Title: PBANKA_1314800 (elongation factor 2, putative), Plasmodium berghei

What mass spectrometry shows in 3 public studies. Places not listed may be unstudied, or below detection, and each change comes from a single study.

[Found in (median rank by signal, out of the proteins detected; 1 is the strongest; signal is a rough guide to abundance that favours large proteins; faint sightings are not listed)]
- zygotes [#15 of 1200 (1 study)]
- salivary gland (Anopheles gambiae with Plasmodium berghei) [#660 of 3000 (1 study)]
- schizonts [#820 of 1800 (1 study)]